## Tyrosine phosphorylation after 2 min of N4 peptide-MHC tetramer stimulation versus unstimulated mouse OT-I CD8+ T cells

Mouse OT-I CD8+ T cells express a TCR that recognises the SIINFEKL (N4) ovalbumin peptide bound to MHC class I. Cells expanded briefly with anti-CD3/anti-CD28 and IL-2 were exposed to N4-loaded MHC-I tetramers for 2 minutes or left unstimulated. Tyrosine-phosphorylated peptides were enriched by TiO2 followed by anti-phosphotyrosine immunoprecipitation and quantified label-free.

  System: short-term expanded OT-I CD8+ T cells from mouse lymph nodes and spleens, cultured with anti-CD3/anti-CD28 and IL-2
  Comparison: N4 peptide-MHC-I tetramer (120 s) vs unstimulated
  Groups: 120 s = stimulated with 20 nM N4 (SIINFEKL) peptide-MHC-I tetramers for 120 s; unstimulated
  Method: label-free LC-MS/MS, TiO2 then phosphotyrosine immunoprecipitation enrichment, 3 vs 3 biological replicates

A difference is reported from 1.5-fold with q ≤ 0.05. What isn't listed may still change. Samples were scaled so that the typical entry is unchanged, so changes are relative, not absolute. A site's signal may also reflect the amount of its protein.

Of 118 phosphorylation sites tested, 1 was higher and none lower in “120 s” than in “unstimulated”.

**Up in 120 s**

| gene name | site | accession | name | fold change | consistent replicates |
| --- | --- | --- | --- | --- | --- |
| Mapk1 | Y185 | P63085 | Mitogen-activated protein kinase 1 | 55x | 3/3 |

Phosphorylation of ERK2 at Y185, the tyrosine of its activation-loop TEY motif, shows a very large rise at this time point. This reflects activation of the MAP kinase cascade downstream of the TCR.